Arabidopsis thaliana Chaperone protein dnaJ 15 (ATJ15)

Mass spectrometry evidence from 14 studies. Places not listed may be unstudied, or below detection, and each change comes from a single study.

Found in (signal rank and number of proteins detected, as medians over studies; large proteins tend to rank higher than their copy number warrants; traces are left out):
  seedling [#2000 of 5000 (4 studies, 1000 to 3100)]
  whole plant [#3400 of 10000 (1 study)]
  mature pollen [#2600 of 3700 (1 study)]
  root [#3400 of 5700 (4 studies, 2300 to 3800)]

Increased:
  imbibed (48 h) vs after-ripened seeds, monosomal fraction — seeds of Arabidopsis thaliana accession Col-0 — 7.5-fold (n=3)
  150 mM NaCl for 2 days vs untreated, in Col-0 — seedlings of Arabidopsis thaliana Col-0 — 4.3-fold (n=3)

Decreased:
  Cvi-0 vs Col-0, imbibed seeds, monosomal fraction — seeds of Arabidopsis thaliana accession Cvi-0 vs seeds of Arabidopsis thaliana accession Col-0 — 4.8-fold (n=3)
  96 h white light vs 0 h (etiolated) — whole seedlings of Arabidopsis thaliana Col-0 grown 3 days in the dark — 1.7-fold (n=3)
  nitrogen starvation vs control with nitrogen — Arabidopsis thaliana Col-0 plants — 1.6-fold (n=4)
  nitrogen starvation vs control with nitrogen, in atg7 knockout — Arabidopsis thaliana plants — 1.7-fold (n=4)

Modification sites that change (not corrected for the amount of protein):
  K285 ubiquitination (K-ε-GG) (Q9ZSY2): dexamethasone (10 µM, 6 h, VND7 induction) vs mock, in VND7-VP16-GR line — 10-day-old Arabidopsis thaliana seedlings — 2.6-fold higher (n=4)